Title: LMXM_29_2900 (Putative aldehyde dehydrogenase) in Leishmania mexicana [E9B163]

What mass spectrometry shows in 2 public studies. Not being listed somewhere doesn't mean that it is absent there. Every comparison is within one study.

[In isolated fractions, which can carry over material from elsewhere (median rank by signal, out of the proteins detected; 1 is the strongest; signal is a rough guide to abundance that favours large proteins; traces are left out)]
  metacyclic promastigotes, flagella (Leishmania amazonensis with Leishmania mexicana with Leishmania infantum)  #1200 of 9100 (1 study)

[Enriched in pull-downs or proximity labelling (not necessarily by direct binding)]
  live Leishmania mexicana promastigotes, streptavidin pull-down after click-chemistry labelling | probe 1 pull-down vs DMSO no-probe control | 2.2x (n=2)
  live Leishmania mexicana promastigotes, streptavidin pull-down after click-chemistry labelling | probe 2 pull-down vs DMSO no-probe control | 2.3x (n=2)